## Equus caballus Phosphatidylinositol 5-phosphate 4-kinase type-2 alpha (PIP4K2A)

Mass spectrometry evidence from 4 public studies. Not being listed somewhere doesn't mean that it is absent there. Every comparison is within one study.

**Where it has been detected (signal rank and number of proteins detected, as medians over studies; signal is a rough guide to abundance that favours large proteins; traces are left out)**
- myofibroblasts	#1200 of 3200 (1 study)
- endometrium	#1400 of 2000 (1 study)
- left atrium	#1800 of 3100 (1 study)
- right atrium	#1800 of 3000 (1 study)
- articular cartilage	#2000 of 3000 (1 study)